**TG 17:1_18:1_24:1**

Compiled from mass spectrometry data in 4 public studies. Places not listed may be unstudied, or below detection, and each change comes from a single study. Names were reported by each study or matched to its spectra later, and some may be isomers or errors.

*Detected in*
- 22Rv1 cells (Homo sapiens) [1 study]
- HCT116 spheroids (Homo sapiens) [1 study]
- HT-29 spheroids (Homo sapiens) [1 study]
- CD8+ T cells (Mus musculus) [1 study]
- mPDAC1 cells (Mus musculus) [1 study]
- pancreatic cancer cells (Mus musculus) [1 study]

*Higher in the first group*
- phosphoethanolamine (3 days) vs control medium [activated OT-I CD8+ T cells from mice expanded in culture]: 2.1× (n=5)
- phosphoethanolamine (5 days) vs control medium [activated OT-I CD8+ T cells from mice expanded in culture]: 2× (n=5)

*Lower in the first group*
- alpha-eleostearic acid (50 uM, 24 h) vs vehicle, in TIFM plus arginine [mouse pancreatic ductal adenocarcinoma mPDAC1 cells cultured in TIFM supplemented with arginine (1.149 mM)]: 1.9× (n=3)
- lipid-depleted vs lipid-replete serum, in RPMI [KrasG12D; Trp53-null mouse pancreatic ductal adenocarcinoma cells (mPDAC1) cultured in RPMI-1640]: 18× (n=3)
- lipid-depleted vs lipid-replete serum, in TIFM [KrasG12D; Trp53-null mouse pancreatic ductal adenocarcinoma cells (mPDAC1) cultured in TIFM]: 6.6× (n=3)
- lipid-depleted vs lipid-replete serum, in TIFM + arginine [KrasG12D; Trp53-null mouse pancreatic ductal adenocarcinoma cells (mPDAC1) cultured in TIFM supplemented with 1.149 mM arginine]: 2.3× (n=3)
- arginine supplementation (1.149 mM) vs none, in TIFM with lipid-replete serum [KrasG12D; Trp53-null mouse pancreatic ductal adenocarcinoma cells (mPDAC1) cultured in TIFM supplemented with 1.149 mM arginine vs KrasG12D; Trp53-null mouse pancreatic ductal adenocarcinoma cells (mPDAC1) cultured in TIFM]: 3.9× (n=3)